Title: Protein no-on-transient A (nonA), Drosophila melanogaster [Q04047]

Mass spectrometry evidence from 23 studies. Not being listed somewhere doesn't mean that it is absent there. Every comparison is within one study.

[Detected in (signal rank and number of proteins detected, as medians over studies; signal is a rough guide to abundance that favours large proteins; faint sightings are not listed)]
- head — rank 870 of 5300 (3 studies, 690 to 1200)
- testis — rank 1100 of 5700 (1 study)
- S2 cells — rank 570 of 1400 (1 study)
- S2 cells (Drosophila melanogaster with Cricket paralysis virus) — rank 600 of 1400 (1 study)
- midgut — rank 1000 of 2400 (1 study)
- S2R+ cells — rank 1400 of 4200 (1 study)
- prepupa — rank 1800 of 6900 (1 study)
- preblastoderm embryo extract — rank 1100 of 2500 (1 study)
- flight muscle — rank 1300 of 2200 (1 study)
- whole body — rank 1900 of 4900 (2 studies, 1500 to 2400)
- larva — rank 2000 of 5100 (2 studies)

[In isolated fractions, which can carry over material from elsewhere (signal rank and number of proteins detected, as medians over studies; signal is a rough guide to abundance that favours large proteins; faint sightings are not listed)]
- L2-4 cells, chromatin — rank 130 of 3400 (1 study)
- ovarian somatic cells, chromatin — rank 74 of 690 (1 study)
- embryo, nucleus — rank 210 of 3600 (1 study)
- Kc167 cells, nucleus — rank 280 of 3600 (1 study)
- S2 cells, lipid droplets — rank 480 of 4100 (1 study)
- L2-4 cells, final pellet — rank 560 of 3300 (1 study)
- brain, mitochondria — rank 480 of 2000 (1 study)
- L2-4 cells, soluble nuclear extract — rank 780 of 3800 (1 study)

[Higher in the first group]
- dissected guts of adult female Drosophila melanogaster; P. entomophila infection (16 h) vs uninfected: 1.7x (n=5)

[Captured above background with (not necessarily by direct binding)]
- anti-FLAG pull-downs from Drosophila melanogaster S2 cells; Flag-Blanks pull-down vs untagged parental cells: quantified only in Flag-Blanks (n=3)
- anti-V5 pull-downs from Drosophila SL2 cells depleted of endogenous Unr and transfected with V5-tagged Unr constructs or empty vector, UV crosslinked; V5-Unr wild type pull-down vs empty vector pull-down: 2.4x (n=3)
- anti-Myc pull-downs from Drosophila S2R+ cells; Myc-Mkrn1 pull-down vs Myc-GFP pull-down: 2.4x (n=3, technical repeats)
- GFP-trap pull-downs from Drosophila S2R+ cells; Myc-GFP-Hakai long pull-down vs Myc-GFP alone: quantified only in Hakai long (n=2)

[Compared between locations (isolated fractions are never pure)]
- Drosophila melanogaster; jump muscle vs flight muscle: 1.5x higher (n=2)